# Proteins co-purifying with GFP-tagged GINS subunit Psf2 from S-phase budding yeast

Budding yeast cells carrying a GFP tag on Psf2, a subunit of the GINS complex, were synchronously released into S phase. GINS forms part of the CMG helicase (Cdc45–Mcm2-7–GINS) that unwinds DNA at replication forks. Replisomes were pulled down with anti-GFP beads and compared with the same pull-down from an untagged strain, so proteins that are higher with the tag are candidate replisome components.

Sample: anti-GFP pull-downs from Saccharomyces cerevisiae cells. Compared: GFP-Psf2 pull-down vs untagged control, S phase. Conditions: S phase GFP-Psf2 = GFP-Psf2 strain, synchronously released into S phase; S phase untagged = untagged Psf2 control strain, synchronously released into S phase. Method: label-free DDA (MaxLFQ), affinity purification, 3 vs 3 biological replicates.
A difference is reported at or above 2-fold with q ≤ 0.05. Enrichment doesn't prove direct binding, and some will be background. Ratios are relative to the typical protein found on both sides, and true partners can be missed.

Of 1178 proteins tested, 70 were enriched.

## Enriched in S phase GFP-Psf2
Gene	Protein id	Name	Fold	Consistent replicates	q
CTF4	Q01454	DNA polymerase alpha-binding protein	83000x	3/3	7e-09
MRC1	P25588	Mediator of replication checkpoint protein 1	54000x	3/3	3e-08
MCM7	P38132	DNA replication licensing factor MCM7	37000x	3/3	6e-07
MCM5	P29496	Minichromosome maintenance protein 5	36000x	3/3	2e-05
MCM6	P53091	DNA replication licensing factor MCM6	20000x	3/3	2e-05
SLD5	Q03406	DNA replication complex GINS protein SLD5	18000x	3/3	2e-05
TOF1	P53840	Topoisomerase 1-associated factor 1	15000x	3/3	3e-07
MCM3	P24279	DNA replication licensing factor MCM3	15000x	3/3	2e-05
CDC53	Q12018	Cell division control protein 53	8300x	3/3	2e-08
MCM4	P30665	DNA replication licensing factor MCM4	5500x	3/3	6e-06
PSF3	Q12146	DNA replication complex GINS protein PSF3	4800x	3/3	2e-05
POL1	P13382	DNA polymerase alpha catalytic subunit A	4400x	3/3	1e-05
DIA2	Q08496	Protein DIA2	2500x	3/3	8e-07
TOP1	P04786	DNA topoisomerase 1	1700x	3/3	2e-05
PSF2	P40359	DNA replication complex GINS protein PSF2	1200x	3/3	3e-05
PSF1	Q12488	DNA replication complex GINS protein PSF1	1100x	3/3	7e-06
POL2	P21951	DNA polymerase epsilon catalytic subunit A	760x	3/3	2e-05
POB3	Q04636	FACT complex subunit POB3	290x	3/3	3e-06
SPT16	P32558	FACT complex subunit SPT16	210x	3/3	2e-06
HRT1	Q08273	RING-box protein HRT1	180x	3/3	4e-07
SKP1	P52286	Suppressor of kinetochore protein 1	100x	3/3	2e-05
SEN1	Q00416	Helicase SEN1	94x	3/3	0.0006
DPB11	P47027	DNA replication regulator DPB11	94x	3/3	2e-05
PRI1	P10363	DNA primase small subunit	69x	3/3	0.002
HHF1	P02309	Histone H4	13x	3/3	2e-06
CTF18	P49956	Chromosome transmission fidelity protein 18	9.2x	3/3	0.002
RPO21	P04050	DNA-directed RNA polymerase II subunit RPB1	8.9x	3/3	5e-05
CDC14	Q00684	Tyrosine-protein phosphatase CDC14	5.7x	3/3	0.0002
RPB2	P08518	DNA-directed RNA polymerase II subunit RPB2	4.8x	3/3	9e-05
RPB11	P38902	DNA-directed RNA polymerase II subunit RPB11	4.7x	3/3	0.003
CKB1	P43639	Casein kinase II subunit beta	4.5x	3/3	0.003
CKA1	P15790	Casein kinase II subunit alpha	4.4x	3/3	0.001
RPB3	P16370	DNA-directed RNA polymerase II subunit RPB3	3.9x	3/3	0.002
CKB2	P38930	Casein kinase II subunit beta'	3.8x	3/3	0.02
RFC4	P40339	Replication factor C subunit 4	3.8x	3/3	0.004
PFK1	P16861	ATP-dependent 6-phosphofructokinase subunit alpha	3.7x	3/3	0.0002
HIS1	P00498	ATP phosphoribosyltransferase	3.7x	3/3	0.01
HTB2/HTB1	P02294	Histone H2B.2	3.6x	3/3	0.05
RPB8	P20436	DNA-directed RNA polymerases I, II, and III subunit RPABC3	3.5x	3/3	0.02
PFK2	P16862	ATP-dependent 6-phosphofructokinase subunit beta	3.5x	3/3	0.0004
THG1	P53215	tRNA(His) guanylyltransferase	3.4x	3/3	0.01
HHT1	P61830	Histone H3	3.4x	3/3	0.004
PAD1	P33751	Flavin prenyltransferase PAD1, mitochondrial	3.3x	3/3	0.02
PEP5	P12868	E3 ubiquitin-protein ligase PEP5	3.3x	2/2	0.03
RFC2	P40348	Replication factor C subunit 2	2.8x	3/3	0.004
RFC3	P38629	Replication factor C subunit 3	2.8x	3/3	0.0009
CDC48	P25694	Cell division control protein 48	2.7x	3/3	0.02
NUT1	P53114	Mediator of RNA polymerase II transcription subunit 5	2.7x	3/3	0.02
RFC5	P38251	Replication factor C subunit 5	2.6x	3/3	0.002
NET1	P47035	Nucleolar protein NET1	2.5x	3/3	0.002
RFC1	P38630	Replication factor C subunit 1	2.5x	3/3	0.003
ASK10	P48361	Activator of SKN7 protein 10	2.2x	3/3	0.007
TRA1	P38811	SAGA complex/NuA4 acetyltransferase complex subunit TRA1	2.2x	3/3	0.04
CKA2	P19454	Casein kinase II subunit alpha'	2.2x	3/3	0.05
MGM101	P32787	Mitochondrial genome maintenance protein MGM101	2.1x	3/3	0.02
RGR1	P19263	Mediator of RNA polymerase II transcription subunit 14	2x	3/3	0.01

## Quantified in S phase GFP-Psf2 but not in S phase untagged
Gene	Accession	Protein	Replicates detected
CDC45	Q08032	Cell division control protein 45	3/3
CSM3	Q04659	Chromosome segregation in meiosis protein 3	3/3
DPB3	P27344	DNA polymerase epsilon subunit C	3/3
MCM10	P32354	Minichromosome maintenance protein 10	3/3
RUB1	Q03919	NEDD8-like protein RUB1	3/3
RFA1	P22336	Replication factor A protein 1	3/3
RPB4	P20433	DNA-directed RNA polymerase II subunit RPB4	3/3
DCC1	P25559	Sister chromatid cohesion protein DCC1	3/3
PSK1	P31374	Serine/threonine-protein kinase PSK1	3/3
RFA2	P26754	Replication factor A protein 2	3/3
PUB1	P32588	Nuclear and cytoplasmic polyadenylated RNA-binding protein PUB1	3/3
APP1	P53933	Phosphatidate phosphatase APP1	3/3
RFA3	P26755	Replication factor A protein 3	3/3
SSS1	P35179	Protein transport protein SSS1	3/3

The enriched set is dominated by the core helicase: all GINS subunits, MCM3-7 subunits and Cdc45, together with fork-protection proteins Mrc1, Tof1 and Csm3, the polymerase α tether Ctf4, and polymerases α and ε. The SCF(Dia2) ubiquitin ligase (Dia2, Cdc53, Skp1, Hrt1) and the FACT histone chaperone (Spt16, Pob3) are also strongly enriched, both known to travel with yeast replisomes.